# PTDSS2 – Phosphatidylserine synthase in Sus scrofa

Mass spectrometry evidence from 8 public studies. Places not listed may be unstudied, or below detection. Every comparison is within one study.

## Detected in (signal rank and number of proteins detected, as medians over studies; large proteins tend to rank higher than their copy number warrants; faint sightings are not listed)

- oocytes — no. 750 of 1700 (1 study)
- pancreatic ductal organoids — no. 2800 of 8300 (1 study)
- anterior pituitary cells — no. 3000 of 6400 (1 study)
- caudate nucleus — no. 2800 of 5100 (1 study)
- pancreas — no. 3300 of 6900 (1 study)
- longissimus dorsi muscle — no. 3000 of 5100 (1 study)
- liver — no. 3300 of 5600 (1 study)

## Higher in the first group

- 240 days vs 60 days of age, in backfat of Ningxiang barrow pigs: 1.7x (n=3)